## Canis lupus RNA helicase (DHX15)

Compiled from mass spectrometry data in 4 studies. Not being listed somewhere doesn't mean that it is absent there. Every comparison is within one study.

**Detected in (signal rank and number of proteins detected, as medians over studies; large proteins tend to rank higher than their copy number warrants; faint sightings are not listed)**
• mammary tumor | #530 of 2000 (1 study)
• SI-6 cells (Canis lupus familiaris with Influenza A virus) | #540 of 1300 (1 study)
• MDCK cells (Canis lupus familiaris with Influenza A virus) | #560 of 1300 (1 study)
• endothelial colony-forming cells | #1400 of 7200 (1 study)

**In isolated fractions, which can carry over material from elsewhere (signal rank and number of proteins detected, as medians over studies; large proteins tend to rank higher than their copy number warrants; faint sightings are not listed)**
• dog uterine stromal cells, extracellular vesicles | #370 of 2200 (1 study)